Proteins in human submandibular salivary gland stones (sialoliths) (rows 1–129 of 258)

Salivary gland stones (sialoliths) were surgically removed from the submandibular glands of patients with sialolithiasis. Protein was recovered from the mineral by dissolving it in formic acid and cutting with cyanogen bromide, or by trypsin digestion. The peptides were searched against human, immunoglobulin and microbial sequences. Sialoliths are layered calcium phosphate concretions built around an organic core that can hold salivary proteins, cell debris and oral bacterial biofilm, so both human and bacterial proteins are expected.

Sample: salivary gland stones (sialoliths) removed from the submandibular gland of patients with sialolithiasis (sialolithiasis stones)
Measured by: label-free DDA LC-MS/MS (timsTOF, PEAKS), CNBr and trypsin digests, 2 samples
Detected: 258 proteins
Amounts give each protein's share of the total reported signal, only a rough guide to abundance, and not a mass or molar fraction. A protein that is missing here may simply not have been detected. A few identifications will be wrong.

{"Rank": 1, "Id": "STATH", "Accession": "P02808", "Protein": "Statherin", "Matched species": "Homo sapiens", "Share (%)": 55, "Found in": "2/2"}
{"Rank": 2, "Id": "CTSG", "Accession": "P08311", "Protein": "Cathepsin G", "Matched species": "Homo sapiens", "Share (%)": 14, "Found in": "2/2"}
{"Rank": 3, "Id": "MGP", "Accession": "P08493", "Protein": "Matrix Gla protein", "Matched species": "Homo sapiens", "Share (%)": 1.8, "Found in": "2/2"}
{"Rank": 4, "Id": "LYZ", "Accession": "P61626", "Protein": "Lysozyme C", "Matched species": "Homo sapiens", "Share (%)": 1.8, "Found in": "2/2"}
{"Rank": 5, "Id": "CRISP3", "Accession": "I3L0A1", "Protein": "Cysteine rich secretory protein 3", "Matched species": "Homo sapiens", "Share (%)": 1.5, "Found in": "2/2"}
{"Rank": 6, "Id": "AZU1", "Accession": "P20160", "Protein": "Azurocidin", "Matched species": "Homo sapiens", "Share (%)": 1.4, "Found in": "2/2"}
{"Rank": 7, "Id": "ompA", "Accession": "A0A3M6PBX5", "Protein": "Outer membrane protein A", "Matched species": "Aggregatibacter aphrophilus", "Share (%)": 1.3, "Found in": "1/2"}
{"Rank": 8, "Id": "PRH1", "Accession": "A0A087WV42", "Protein": "Proline rich protein HaeIII subfamily 1", "Matched species": "Homo sapiens", "Share (%)": 1.1, "Found in": "2/2"}
{"Rank": 9, "Id": "A0A087WZY1", "Accession": "A0A087WZY1", "Protein": "Uncharacterized protein", "Matched species": "Homo sapiens", "Share (%)": 1.1, "Found in": "2/2"}
{"Rank": 10, "Id": "PRR4", "Accession": "A0A0A0MT31", "Protein": "Proline-rich protein 4", "Matched species": "Homo sapiens", "Share (%)": 1.1, "Found in": "2/2"}
{"Rank": 11, "Id": "MPO", "Accession": "P05164", "Protein": "Myeloperoxidase", "Matched species": "Homo sapiens", "Share (%)": 0.69, "Found in": "2/2"}
{"Rank": 12, "Id": "DOL88_02485", "Accession": "A0A3M6PGZ1", "Protein": "Porin", "Matched species": "Aggregatibacter aphrophilus", "Share (%)": 0.64, "Found in": "1/2"}
{"Rank": 13, "Id": "RNASE3", "Accession": "P12724", "Protein": "Eosinophil cationic protein", "Matched species": "Homo sapiens", "Share (%)": 0.62, "Found in": "2/2"}
{"Rank": 14, "Id": "HTN1", "Accession": "P15515", "Protein": "Histatin-1", "Matched species": "Homo sapiens", "Share (%)": 0.58, "Found in": "1/2"}
{"Rank": 15, "Id": "S100A9", "Accession": "P06702", "Protein": "Protein S100-A9", "Matched species": "Homo sapiens", "Share (%)": 0.53, "Found in": "2/2"}
{"Rank": 16, "Id": "ELANE", "Accession": "P08246", "Protein": "Neutrophil elastase", "Matched species": "Homo sapiens", "Share (%)": 0.42, "Found in": "2/2"}
{"Rank": 17, "Id": "S100A8", "Accession": "P05109", "Protein": "Protein S100-A8", "Matched species": "Homo sapiens", "Share (%)": 0.42, "Found in": "2/2"}
{"Rank": 18, "Id": "PRR27", "Accession": "Q6MZM9", "Protein": "Proline-rich protein 27", "Matched species": "Homo sapiens", "Share (%)": 0.38, "Found in": "1/2"}
{"Rank": 19, "Id": "SMR3B", "Accession": "P02814", "Protein": "Submaxillary gland androgen-regulated protein 3B", "Matched species": "Homo sapiens", "Share (%)": 0.33, "Found in": "1/2"}
{"Rank": 20, "Id": "WP_204100957.1", "Accession": "WP_204100957.1", "Protein": "YadA-like family protein", "Matched species": "Aggregatibacter aphrophilus", "Share (%)": 0.3, "Found in": "1/2"}
{"Rank": 21, "Id": "NCTC5906_02138", "Accession": "A0A448FBX5", "Protein": "YadA-like C-terminal region", "Matched species": "Aggregatibacter aphrophilus", "Share (%)": 0.3, "Found in": "1/2"}
{"Rank": 22, "Id": "WP_221034005.1", "Accession": "WP_221034005.1", "Protein": "YadA-like family protein", "Matched species": "Aggregatibacter aphrophilus", "Share (%)": 0.3, "Found in": "1/2"}
{"Rank": 23, "Id": "WP_314791980.1", "Accession": "WP_314791980.1", "Protein": "YadA-like family protein", "Matched species": "Aggregatibacter aphrophilus", "Share (%)": 0.3, "Found in": "1/2"}
{"Rank": 24, "Id": "DOL88_01045", "Accession": "A0A3M6PM83", "Protein": "Adhesin", "Matched species": "Aggregatibacter aphrophilus", "Share (%)": 0.3, "Found in": "1/2"}
{"Rank": 25, "Id": "WP_239398087.1", "Accession": "WP_239398087.1", "Protein": "YadA-like family protein", "Matched species": "Aggregatibacter aphrophilus", "Share (%)": 0.3, "Found in": "1/2"}
{"Rank": 26, "Id": "WP_241776623.1", "Accession": "WP_241776623.1", "Protein": "YadA-like family protein", "Matched species": "Aggregatibacter aphrophilus", "Share (%)": 0.3, "Found in": "1/2"}
{"Rank": 27, "Id": "CST4", "Accession": "P01036", "Protein": "Cystatin-S", "Matched species": "Homo sapiens", "Share (%)": 0.29, "Found in": "2/2"}
{"Rank": 28, "Id": "HMPREF0733_10533", "Accession": "E3H0Y8", "Protein": "Putative DNA protection during starvation protein", "Matched species": "Rothia dentocariosa", "Share (%)": 0.28, "Found in": "2/2"}
{"Rank": 29, "Id": "ftpA", "Accession": "A0A2A8D3V8", "Protein": "24 kDa surface protein", "Matched species": "Rothia dentocariosa", "Share (%)": 0.28, "Found in": "2/2"}
{"Rank": 30, "Id": "FDCSP", "Accession": "Q8NFU4", "Protein": "Follicular dendritic cell secreted peptide", "Matched species": "Homo sapiens", "Share (%)": 0.27, "Found in": "1/2"}
{"Rank": 31, "Id": "sodA", "Accession": "E3H3F6", "Protein": "Superoxide dismutase", "Matched species": "Rothia dentocariosa", "Share (%)": 0.26, "Found in": "2/2"}
{"Rank": 32, "Id": "CA6", "Accession": "P23280", "Protein": "Carbonic anhydrase 6", "Matched species": "Homo sapiens", "Share (%)": 0.25, "Found in": "1/2"}
{"Rank": 33, "Id": "B4DUH8", "Accession": "B4DUH8", "Protein": "Carbonic anhydrase", "Matched species": "Homo sapiens", "Share (%)": 0.25, "Found in": "1/2"}
{"Rank": 34, "Id": "A8K494", "Accession": "A8K494", "Protein": "Lactotransferrin", "Matched species": "Homo sapiens", "Share (%)": 0.22, "Found in": "1/2"}
{"Rank": 35, "Id": "LTF", "Accession": "E7EQB2", "Protein": "Lactotransferrin", "Matched species": "Homo sapiens", "Share (%)": 0.22, "Found in": "1/2"}
{"Rank": 36, "Id": "W8QEY1", "Accession": "W8QEY1", "Protein": "Lactotransferrin", "Matched species": "Homo sapiens", "Share (%)": 0.22, "Found in": "1/2"}
{"Rank": 37, "Id": "Q5EK51", "Accession": "Q5EK51", "Protein": "Lactotransferrin", "Matched species": "Homo sapiens", "Share (%)": 0.22, "Found in": "1/2"}
{"Rank": 38, "Id": "B3VMW0", "Accession": "B3VMW0", "Protein": "Lactotransferrin", "Matched species": "Homo sapiens", "Share (%)": 0.22, "Found in": "1/2"}
{"Rank": 39, "Id": "Q2TUW9", "Accession": "Q2TUW9", "Protein": "Lactotransferrin", "Matched species": "Homo sapiens", "Share (%)": 0.22, "Found in": "1/2"}
{"Rank": 40, "Id": "HEL110", "Accession": "V9HWI4", "Protein": "Lactotransferrin", "Matched species": "Homo sapiens", "Share (%)": 0.22, "Found in": "1/2"}
{"Rank": 41, "Id": "FHR20_002995", "Accession": "A0A7X5V186", "Protein": "Outer membrane protein OmpA-like peptidoglycan-associated protein/opacity protein-like surface antigen", "Matched species": "Sphingomonas leidyi", "Share (%)": 0.2, "Found in": "1/2"}
{"Rank": 42, "Id": "6O25", "Accession": "6O25", "Protein": "Chain J Kappa light chain", "Matched species": "", "Share (%)": 0.18, "Found in": "1/2"}
{"Rank": 43, "Id": "fusA", "Accession": "A0A930KPP6", "Protein": "Elongation factor G", "Matched species": "Rothia dentocariosa", "Share (%)": 0.16, "Found in": "1/2"}
{"Rank": 44, "Id": "AMY1C", "Accession": "P0DTE8", "Protein": "Alpha-amylase 1C", "Matched species": "Homo sapiens", "Share (%)": 0.16, "Found in": "2/2"}
{"Rank": 45, "Id": "fumC", "Accession": "A0A3S4Y220", "Protein": "Fumarate hydratase class II", "Matched species": "Rothia dentocariosa", "Share (%)": 0.16, "Found in": "1/2"}
{"Rank": 46, "Id": "aspA", "Accession": "A0A2A8D6K8", "Protein": "Fumarate hydratase class II", "Matched species": "Rothia dentocariosa", "Share (%)": 0.16, "Found in": "1/2"}
{"Rank": 47, "Id": "CRM92_05445", "Accession": "A0A2A8D5L0", "Protein": "Alpha-hydroxy-acid oxidizing protein", "Matched species": "Rothia dentocariosa", "Share (%)": 0.13, "Found in": "2/2"}
{"Rank": 48, "Id": "HXO56_01405", "Accession": "A0A930KLP9", "Protein": "SDR family oxidoreductase", "Matched species": "Rothia dentocariosa", "Share (%)": 0.13, "Found in": "1/2"}
{"Rank": 49, "Id": "rplT", "Accession": "E3H0G2", "Protein": "Large ribosomal subunit protein bL20", "Matched species": "Rothia dentocariosa", "Share (%)": 0.13, "Found in": "2/2"}
{"Rank": 50, "Id": "MUC7", "Accession": "Q8TAX7", "Protein": "Mucin-7", "Matched species": "Homo sapiens", "Share (%)": 0.13, "Found in": "1/2"}
{"Rank": 51, "Id": "eno", "Accession": "E5G5C1", "Protein": "phosphopyruvate hydratase", "Matched species": "Streptococcus mitis", "Share (%)": 0.12, "Found in": "1/2"}
{"Rank": 52, "Id": "SMIDD22_01199", "Accession": "A0A139RAL3", "Protein": "phosphopyruvate hydratase", "Matched species": "Streptococcus mitis", "Share (%)": 0.12, "Found in": "1/2"}
{"Rank": 53, "Id": "HMPREF0733_10081", "Accession": "E3H4J3", "Protein": "PspA/IM30 family protein", "Matched species": "Rothia dentocariosa", "Share (%)": 0.12, "Found in": "2/2"}
{"Rank": 54, "Id": "fhs", "Accession": "E3H301", "Protein": "Formate--tetrahydrofolate ligase", "Matched species": "Rothia dentocariosa", "Share (%)": 0.11, "Found in": "1/2"}
{"Rank": 55, "Id": "WP_109080456.1", "Accession": "WP_109080456.1", "Protein": "YadA-like family protein", "Matched species": "Aggregatibacter aphrophilus", "Share (%)": 0.11, "Found in": "1/2"}
{"Rank": 56, "Id": "HMPREF0733_11204", "Accession": "E3H4M8", "Protein": "Phosphotransferase system EIIB", "Matched species": "Rothia dentocariosa", "Share (%)": 0.1, "Found in": "1/2"}
{"Rank": 57, "Id": "bglF_2", "Accession": "A0A448UYS4", "Protein": "EIIBCA-Bgl", "Matched species": "Rothia dentocariosa", "Share (%)": 0.1, "Found in": "1/2"}
{"Rank": 58, "Id": "FOC60_00910", "Accession": "A0A7D4GSB2", "Protein": "PTS glucose transporter subunit IIA", "Matched species": "Rothia dentocariosa", "Share (%)": 0.1, "Found in": "1/2"}
{"Rank": 59, "Id": "CRM92_08045", "Accession": "A0A2A8D4Y9", "Protein": "PTS beta-glucoside transporter subunit EIIBCA", "Matched species": "Rothia dentocariosa", "Share (%)": 0.1, "Found in": "1/2"}
{"Rank": 60, "Id": "HXO56_01185", "Accession": "A0A930PED0", "Protein": "PTS glucose transporter subunit IIA", "Matched species": "Rothia dentocariosa", "Share (%)": 0.1, "Found in": "1/2"}
{"Rank": 61, "Id": "pyk", "Accession": "E3H1X4", "Protein": "Pyruvate kinase", "Matched species": "Rothia dentocariosa", "Share (%)": 0.1, "Found in": "1/2"}
{"Rank": 62, "Id": "PIP", "Accession": "P12273", "Protein": "Prolactin-inducible protein", "Matched species": "Homo sapiens", "Share (%)": 0.1, "Found in": "2/2"}
{"Rank": 63, "Id": "Amyp", "Accession": "A0A7L3L4T7", "Protein": "Alpha-amylase", "Matched species": "Turnix velox", "Share (%)": 0.098, "Found in": "1/2"}
{"Rank": 64, "Id": "rplL", "Accession": "A0A930KSK0", "Protein": "50S ribosomal protein L7/L12", "Matched species": "Rothia dentocariosa", "Share (%)": 0.091, "Found in": "2/2"}
{"Rank": 65, "Id": "NCTC10918_01824", "Accession": "A0A448UXE0", "Protein": "Uncharacterized periplasmic iron-binding protein HI_0362", "Matched species": "Rothia dentocariosa", "Share (%)": 0.091, "Found in": "2/2"}
{"Rank": 66, "Id": "ompF", "Accession": "A0A336N1S1", "Protein": "Porin OmpF", "Matched species": "Aggregatibacter aphrophilus", "Share (%)": 0.089, "Found in": "1/2"}
{"Rank": 67, "Id": "rplE", "Accession": "A0A2A8D8C5", "Protein": "Large ribosomal subunit protein uL5", "Matched species": "Rothia dentocariosa", "Share (%)": 0.087, "Found in": "1/2"}
{"Rank": 68, "Id": "CAMP", "Accession": "J3KNB4", "Protein": "Cathelicidin antimicrobial peptide", "Matched species": "Homo sapiens", "Share (%)": 0.082, "Found in": "2/2"}
{"Rank": 69, "Id": "A0A384NPR0", "Accession": "A0A384NPR0", "Protein": "Cathelicidin antimicrobial peptide", "Matched species": "Homo sapiens", "Share (%)": 0.082, "Found in": "2/2"}
{"Rank": 70, "Id": "pdxS", "Accession": "A0A7D4K906", "Protein": "Pyridoxal 5'-phosphate synthase subunit PdxS", "Matched species": "Rothia dentocariosa", "Share (%)": 0.081, "Found in": "2/2"}
{"Rank": 71, "Id": "A0A4D5RAA2", "Accession": "A0A4D5RAA2", "Protein": "Annexin", "Matched species": "Homo sapiens", "Share (%)": 0.077, "Found in": "2/2"}
{"Rank": 72, "Id": "A0A4D5RA86", "Accession": "A0A4D5RA86", "Protein": "Annexin", "Matched species": "Homo sapiens", "Share (%)": 0.077, "Found in": "2/2"}
{"Rank": 73, "Id": "A0A4D5RAA5", "Accession": "A0A4D5RAA5", "Protein": "Annexin", "Matched species": "Homo sapiens", "Share (%)": 0.077, "Found in": "2/2"}
{"Rank": 74, "Id": "A0A4D5RAJ5", "Accession": "A0A4D5RAJ5", "Protein": "Annexin", "Matched species": "Homo sapiens", "Share (%)": 0.077, "Found in": "2/2"}
{"Rank": 75, "Id": "A0A4D5RAU4", "Accession": "A0A4D5RAU4", "Protein": "Annexin", "Matched species": "Homo sapiens", "Share (%)": 0.077, "Found in": "2/2"}
{"Rank": 76, "Id": "A0A4D5RAH8", "Accession": "A0A4D5RAH8", "Protein": "Annexin", "Matched species": "Homo sapiens", "Share (%)": 0.077, "Found in": "2/2"}
{"Rank": 77, "Id": "ANXA1", "Accession": "Q5TZZ9", "Protein": "Annexin", "Matched species": "Homo sapiens", "Share (%)": 0.077, "Found in": "2/2"}
{"Rank": 78, "Id": "eno", "Accession": "A0A2A8D5K5", "Protein": "Enolase", "Matched species": "Rothia dentocariosa", "Share (%)": 0.077, "Found in": "1/2"}
{"Rank": 79, "Id": "ahpD", "Accession": "A0A930PHD1", "Protein": "Alkyl hydroperoxide reductase AhpD", "Matched species": "Rothia dentocariosa", "Share (%)": 0.073, "Found in": "2/2"}
{"Rank": 80, "Id": "MPO", "Accession": "A0A8C5XEQ0", "Protein": "Myeloperoxidase", "Matched species": "Microcebus murinus", "Share (%)": 0.071, "Found in": "2/2"}
{"Rank": 81, "Id": "ptsG_2", "Accession": "A0A2A8D3P3", "Protein": "EIICBA-Glc", "Matched species": "Rothia dentocariosa", "Share (%)": 0.07, "Found in": "1/2"}
{"Rank": 82, "Id": "FOC60_10025", "Accession": "A0A7D4LKJ3", "Protein": "PTS glucose transporter subunit IIA", "Matched species": "Rothia dentocariosa", "Share (%)": 0.07, "Found in": "1/2"}
{"Rank": 83, "Id": "HMPREF0733_10792", "Accession": "E3H2A2", "Protein": "Putative glucose-specific phosphotransferase enzyme IIA component", "Matched species": "Rothia dentocariosa", "Share (%)": 0.07, "Found in": "1/2"}
{"Rank": 84, "Id": "gcvP", "Accession": "A0A2A8D8Q0", "Protein": "Glycine dehydrogenase (decarboxylating)", "Matched species": "Rothia dentocariosa", "Share (%)": 0.067, "Found in": "1/2"}
{"Rank": 85, "Id": "B7694_03920", "Accession": "A0A1X1L2M0", "Protein": "Glyceraldehyde-3-phosphate dehydrogenase", "Matched species": "Streptococcus mitis", "Share (%)": 0.066, "Found in": "1/2"}
{"Rank": 86, "Id": "gap", "Accession": "A0A3R9KK58", "Protein": "Glyceraldehyde-3-phosphate dehydrogenase", "Matched species": "Streptococcus mitis", "Share (%)": 0.066, "Found in": "1/2"}
{"Rank": 87, "Id": "U758_07530", "Accession": "V8IAP9", "Protein": "Glyceraldehyde-3-phosphate dehydrogenase", "Matched species": "Streptococcus mitis", "Share (%)": 0.066, "Found in": "1/2"}
{"Rank": 88, "Id": "D065_08087", "Accession": "R0NNW0", "Protein": "Glyceraldehyde-3-phosphate dehydrogenase", "Matched species": "Streptococcus mitis", "Share (%)": 0.066, "Found in": "1/2"}
{"Rank": 89, "Id": "M059_07965", "Accession": "S7Z1S8", "Protein": "Glyceraldehyde-3-phosphate dehydrogenase", "Matched species": "Streptococcus mitis", "Share (%)": 0.066, "Found in": "1/2"}
{"Rank": 90, "Id": "M058_08375", "Accession": "S7X613", "Protein": "Glyceraldehyde-3-phosphate dehydrogenase", "Matched species": "Streptococcus mitis", "Share (%)": 0.066, "Found in": "1/2"}
{"Rank": 91, "Id": "U757_09435", "Accession": "V8I1R5", "Protein": "Glyceraldehyde-3-phosphate dehydrogenase", "Matched species": "Streptococcus mitis", "Share (%)": 0.066, "Found in": "1/2"}
{"Rank": 92, "Id": "odhA", "Accession": "A0A3S4YL25", "Protein": "2-oxoglutarate dehydrogenase E1 component", "Matched species": "Rothia dentocariosa", "Share (%)": 0.065, "Found in": "1/2"}
{"Rank": 93, "Id": "sucA", "Accession": "E3H4D9", "Protein": "Oxoglutarate dehydrogenase (Succinyl-transferring) E1 component", "Matched species": "Rothia dentocariosa", "Share (%)": 0.065, "Found in": "1/2"}
{"Rank": 94, "Id": "kgd", "Accession": "A0A2A8D828", "Protein": "Multifunctional oxoglutarate decarboxylase/oxoglutarate dehydrogenase thiamine pyrophosphate-binding subunit/dihydrolipoyllysine-residue succinyltransferase subunit", "Matched species": "Rothia dentocariosa", "Share (%)": 0.065, "Found in": "1/2"}
{"Rank": 95, "Id": "EECP", "Accession": "G8H6I3", "Protein": "Endocrine and exocrine protein", "Matched species": "Homo sapiens", "Share (%)": 0.064, "Found in": "1/2"}
{"Rank": 96, "Id": "ZG16B", "Accession": "A0A0C4DGN4", "Protein": "Zymogen granule protein 16B", "Matched species": "Homo sapiens", "Share (%)": 0.064, "Found in": "1/2"}
{"Rank": 97, "Id": "purE", "Accession": "A0A2A8D613", "Protein": "N5-carboxyaminoimidazole ribonucleotide mutase", "Matched species": "Rothia dentocariosa", "Share (%)": 0.063, "Found in": "1/2"}
{"Rank": 98, "Id": "BPI", "Accession": "P17213", "Protein": "Bactericidal permeability-increasing protein", "Matched species": "Homo sapiens", "Share (%)": 0.06, "Found in": "2/2"}
{"Rank": 99, "Id": "fbaA", "Accession": "A0A7D4GRJ8", "Protein": "Fructose-bisphosphate aldolase", "Matched species": "Rothia dentocariosa", "Share (%)": 0.059, "Found in": "2/2"}
{"Rank": 100, "Id": "rpsP", "Accession": "A0A7X5ZUD0", "Protein": "Small ribosomal subunit protein bS16", "Matched species": "Sphingomonas leidyi", "Share (%)": 0.059, "Found in": "2/2"}
{"Rank": 101, "Id": "Q53F26", "Accession": "Q53F26", "Protein": "Alpha-amylase", "Matched species": "Homo sapiens", "Share (%)": 0.058, "Found in": "1/2"}
{"Rank": 102, "Id": "AMY2A", "Accession": "P04746", "Protein": "Pancreatic alpha-amylase", "Matched species": "Homo sapiens", "Share (%)": 0.058, "Found in": "1/2"}
{"Rank": 103, "Id": "HMPREF0733_11647", "Accession": "E3H0T7", "Protein": "Aldehyde dehydrogenase (NAD) family protein", "Matched species": "Rothia dentocariosa", "Share (%)": 0.057, "Found in": "1/2"}
{"Rank": 104, "Id": "FOC60_03200", "Accession": "A0A7D4HJE8", "Protein": "Bifunctional proline dehydrogenase/L-glutamate gamma-semialdehyde dehydrogenase", "Matched species": "Rothia dentocariosa", "Share (%)": 0.057, "Found in": "1/2"}
{"Rank": 105, "Id": "AZJ28_14150", "Accession": "A0A559GB27", "Protein": "N-acetylmuramoyl-L-alanine amidase family protein", "Matched species": "Streptococcus pneumoniae", "Share (%)": 0.056, "Found in": "1/2"}
{"Rank": 106, "Id": "aldA", "Accession": "A0A448USJ4", "Protein": "Aldehyde dehydrogenase AldA", "Matched species": "Rothia dentocariosa", "Share (%)": 0.055, "Found in": "1/2"}
{"Rank": 107, "Id": "HXO56_09835", "Accession": "A0A930KPT0", "Protein": "Aldehyde dehydrogenase family protein", "Matched species": "Rothia dentocariosa", "Share (%)": 0.055, "Found in": "1/2"}
{"Rank": 108, "Id": "FOC60_02140", "Accession": "A0A7D4L6G1", "Protein": "Aldehyde dehydrogenase family protein", "Matched species": "Rothia dentocariosa", "Share (%)": 0.055, "Found in": "1/2"}
{"Rank": 109, "Id": "aldB", "Accession": "E3H5W6", "Protein": "Aldehyde dehydrogenase B", "Matched species": "Rothia dentocariosa", "Share (%)": 0.055, "Found in": "1/2"}
{"Rank": 110, "Id": "CRM92_06225", "Accession": "A0A2A8D653", "Protein": "Aldehyde dehydrogenase", "Matched species": "Rothia dentocariosa", "Share (%)": 0.055, "Found in": "1/2"}
{"Rank": 111, "Id": "pckG", "Accession": "A0A7D4GSC9", "Protein": "Phosphoenolpyruvate carboxykinase", "Matched species": "Rothia dentocariosa", "Share (%)": 0.052, "Found in": "1/2"}
{"Rank": 112, "Id": "rpsJ", "Accession": "E3GZM7", "Protein": "Small ribosomal subunit protein uS10", "Matched species": "Rothia dentocariosa", "Share (%)": 0.052, "Found in": "2/2"}
{"Rank": 113, "Id": "SERPINA1", "Accession": "P01009", "Protein": "Alpha-1-antitrypsin", "Matched species": "Homo sapiens", "Share (%)": 0.052, "Found in": "2/2"}
{"Rank": 114, "Id": "Q9P173", "Accession": "Q9P173", "Protein": "PRO2275", "Matched species": "Homo sapiens", "Share (%)": 0.052, "Found in": "2/2"}
{"Rank": 115, "Id": "FOB92_00270", "Accession": "A0A380KSM8", "Protein": "PTS mannose transporter subunit IIAB", "Matched species": "Streptococcus mitis", "Share (%)": 0.05, "Found in": "1/2"}
{"Rank": 116, "Id": "B7693_03630", "Accession": "A0A1X1KW44", "Protein": "PTS mannose transporter subunit IIAB", "Matched species": "Streptococcus mitis", "Share (%)": 0.05, "Found in": "1/2"}
{"Rank": 117, "Id": "GEZ89_00700", "Accession": "A0A7X1V485", "Protein": "PTS mannose transporter subunit IIAB", "Matched species": "Streptococcus mitis", "Share (%)": 0.05, "Found in": "1/2"}
{"Rank": 118, "Id": "M058_03985", "Accession": "S7YU60", "Protein": "PTS mannose transporter subunit IIAB", "Matched species": "Streptococcus mitis", "Share (%)": 0.05, "Found in": "1/2"}
{"Rank": 119, "Id": "HMPREF9965_0363", "Accession": "F9LUK1", "Protein": "PTS system mannose-specific EIIAB component domain protein", "Matched species": "Streptococcus mitis", "Share (%)": 0.05, "Found in": "1/2"}
{"Rank": 120, "Id": "HMPREF9178_1210", "Accession": "F9P1I1", "Protein": "PTS system sorbose subfamily IIB component", "Matched species": "Streptococcus mitis", "Share (%)": 0.05, "Found in": "1/2"}
{"Rank": 121, "Id": "PTS-EIIB", "Accession": "D3H691", "Protein": "Phosphotransferase system sugar-specific EIIB component", "Matched species": "Streptococcus mitis", "Share (%)": 0.05, "Found in": "1/2"}
{"Rank": 122, "Id": "B7698_04275", "Accession": "A0A1X1K755", "Protein": "PTS mannose transporter subunit IIAB", "Matched species": "Streptococcus mitis", "Share (%)": 0.05, "Found in": "1/2"}
{"Rank": 123, "Id": "sorB", "Accession": "A0A1X1L2A4", "Protein": "PTS mannose transporter subunit IIAB", "Matched species": "Streptococcus mitis", "Share (%)": 0.05, "Found in": "1/2"}
{"Rank": 124, "Id": "ilvC", "Accession": "A0A509JX58", "Protein": "Ketol-acid reductoisomerase (NADP(+))", "Matched species": "Rothia dentocariosa", "Share (%)": 0.049, "Found in": "2/2"}
{"Rank": 125, "Id": "S6AWF0", "Accession": "S6AWF0", "Protein": "IgG H chain", "Matched species": "Homo sapiens", "Share (%)": 0.049, "Found in": "1/2"}
{"Rank": 126, "Id": "S6C4S4", "Accession": "S6C4S4", "Protein": "IgG H chain", "Matched species": "Homo sapiens", "Share (%)": 0.049, "Found in": "1/2"}
{"Rank": 127, "Id": "Q5EFE5", "Accession": "Q5EFE5", "Protein": "Anti-RhD monoclonal T125 gamma1 heavy chain", "Matched species": "Homo sapiens", "Share (%)": 0.049, "Found in": "1/2"}
{"Rank": 128, "Id": "NCTC10918_01823", "Accession": "A0A3S4YM47", "Protein": "Uncharacterized ABC transporter ATP-binding protein HI_1470", "Matched species": "Rothia dentocariosa", "Share (%)": 0.045, "Found in": "1/2"}
{"Rank": 129, "Id": "CRM92_09520", "Accession": "A0A2A8D456", "Protein": "ABC transporter", "Matched species": "Rothia dentocariosa", "Share (%)": 0.045, "Found in": "1/2"}

Statherin, a salivary peptide that binds calcium phosphate and restrains hydroxyapatite growth, leads the list, followed by neutrophil granule proteins such as cathepsin G, azurocidin, myeloperoxidase and neutrophil elastase, together with S100-A8 and S100-A9, which points to inflammation within the stone. Matrix Gla protein, a calcification inhibitor, also ranks high, alongside salivary proteins such as lysozyme, proline-rich proteins, histatin-1 and cystatin-S. Many entries are bacterial outer membrane proteins and YadA-like adhesins from oral microbes, and lactotransferrin appears under several redundant database entries.